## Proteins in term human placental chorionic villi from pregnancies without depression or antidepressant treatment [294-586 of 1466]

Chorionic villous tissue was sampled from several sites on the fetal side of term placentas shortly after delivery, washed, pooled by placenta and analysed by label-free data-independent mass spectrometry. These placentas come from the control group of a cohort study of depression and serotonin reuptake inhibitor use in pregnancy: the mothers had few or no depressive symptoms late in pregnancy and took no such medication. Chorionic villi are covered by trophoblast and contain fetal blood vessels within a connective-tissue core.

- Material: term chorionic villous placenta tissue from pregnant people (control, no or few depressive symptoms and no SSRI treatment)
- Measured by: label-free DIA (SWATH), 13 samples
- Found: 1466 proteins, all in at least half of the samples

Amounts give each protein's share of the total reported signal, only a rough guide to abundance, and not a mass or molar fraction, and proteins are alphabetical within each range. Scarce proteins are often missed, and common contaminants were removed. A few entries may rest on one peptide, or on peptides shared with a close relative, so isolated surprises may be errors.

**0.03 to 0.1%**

- AHNAK
- AKR1A1
- ALDH4A1
- ALDH7A1
- AP1B1
- AP2A1
- AP2S1
- APCS
- ARF4
- ARPC3
- ARPC5
- ATP5F1C
- ATP5F1D
- ATP5PO
- BGN
- BSG
- CAPZA2
- CAT
- CBR1
- CCT2
- CCT8
- CIRBP
- COX5A
- COX6B1
- CRYAB
- DLAT
- DLD
- DSTN
- EEF1D
- EEF1G
- ERLIN2
- ETFA
- ETFB
- FGL1
- FSCN1
- GAA
- GC
- GLOD4
- GNB1
- GNB2
- GPNMB
- GSS
- H1-5
- HADHB
- HBM
- HDGF
- HIBADH
- HNRNPA3
- HNRNPC
- HNRNPH3
- HNRNPL
- HNRNPM
- IGKV3-15
- ILF2
- LAMA5
- LCP1
- LMNB1
- LRRC59
- MCAM
- MOGS
- MYDGF
- MYL9
- NAPA
- NUCB2
- OGDH
- ORM1
- PCYOX1
- PDHA1
- PDHB
- PGD
- PHB2
- POR
- PPP1CB
- PRCP
- PSMA1
- PSMA3
- PSMA4
- PSMA5
- PSMA6
- PTBP1
- RAB14
- RAB2A
- RAC1
- RAD23B
- RBMX
- RPS15A
- RPS16
- RPS18
- RTRAF
- S100A4
- SEC22B
- SELENBP1
- SERPINB6
- SERPINB9
- SRSF2
- SSBP1
- STOM
- SUB1
- TPP1
- TPPP3
- TPT1
- TXNDC12
- UQCRH
- VAT1
- VCAN
- YWHAB

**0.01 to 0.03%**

- 000136
- ACLY
- ACTA2
- ADAM12
- AIF1
- ALAD
- ALDH9A1
- AMBP
- ANP32A
- AP2B1
- AP2M1
- APEX1
- APOC3
- APOD
- APOE
- APOH
- ARHGAP1
- ARL6IP5
- ATIC
- ATP6V1A
- BCAM
- C1QBP
- C9
- CAND1
- CAPN1
- CAPNS1
- CCT3
- CCT5
- CCT6A
- CDC42
- CDH1
- CFH
- CKAP4
- CKMT1A
- CLIC3
- CLIC4
- CNN3
- COLGALT1
- COPB2
- COTL1
- COX4I1
- COX5B
- CS
- CTNNA1
- CUTA
- CYB5R3
- DCTN2
- DDAH2
- DDB1
- DNAJB11
- DSP
- DYNLL1
- ECI1
- EHD2
- EIF2S1
- EIF3F
- EIF4A1
- EIF4A3
- ERAP1
- ERLEC1
- F2
- FBN1
- FKBP1A
- FLNB
- FUCA1
- FUS
- GDI1
- GOT2
- GPX3
- GSR
- GSTK1
- H2AC18
- H2AZ2
- H2BC21
- HADHA
- HEXB
- HK1
- HSD17B10
- HSD17B2
- IDH3A
- IFI30
- IGKV1-33
- IGKV3-11
- IGKV4-1
- ILF3
- ILK
- IMMT
- IQGAP2
- ISYNA1
- ITIH1
- ITIH2
- KPNB1
- LASP1
- LGALS3BP
- LRPAP1
- LSM8
- MCFD2
- MESD
- MT-CO2
- MYH10
- MYLK
- NAGK
- NDUFA5
- NDUFV2
- NIBAN2
- NPEPPS
- NUTF2
- PA2G4
- PCBP1
- PCBP2
- PDCD6
- PDCD6IP
- PDLIM1
- PFKL
- PGLS
- PGM1
- PGM2
- PGRMC2
- PPP2R1A
- PRDX4
- PRG2
- PRKAR2A
- PSAP
- PSG4
- PSMA2
- PSMB1
- PSMB2
- PSMB4
- PSMB6
- PSME2
- PTPA
- RAB6A
- RACK1
- RALA
- RASA1
- RBBP7
- RNH1
- RPL10A
- RPL7
- RPS13
- RPS19
- RPS20
- RPS21
- RPS7
- RRAS
- RSU1
- RTN4
- RUVBL1
- S100A9
- SARS1
- SBSPON
- SEC13
- SEPTIN2
- SEPTIN9
- SERPINB1
- SERPINF2
- SFPQ
- SH3BGRL
- SH3BGRL3
- SKP1
- SLC25A5
- SMS
- SNX6
- SOD2
- SOD3
- SPTAN1
- SPTBN1
- SRP9
- SRSF3
- SRSF4
- SSR4
- SUCLG2
- SUMF2
- SURF4
- SYNCRIP
- TBCA
- TFG
- THBS1
- TMED7
- TMOD3
- TUFM
- TXNL1
- UBA1
- UQCRC2
- USP5
- VPS35
- WDR1